# FKBP15 (Peptidylprolyl isomerase), Chlorocebus sabaeus

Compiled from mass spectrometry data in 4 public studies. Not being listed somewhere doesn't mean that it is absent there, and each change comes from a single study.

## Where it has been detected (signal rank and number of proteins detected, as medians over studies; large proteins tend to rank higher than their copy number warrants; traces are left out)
- Vero E6 cells; no. 1400 of 5100 (2 studies, 1300 to 1500)
- Vero E6 cells (Chlorocebus sabaeus with Severe acute respiratory syndrome coronavirus 2); no. 1500 of 4400 (3 studies, 1400 to 1500)
- COS-7 cells; no. 3500 of 7900 (1 study)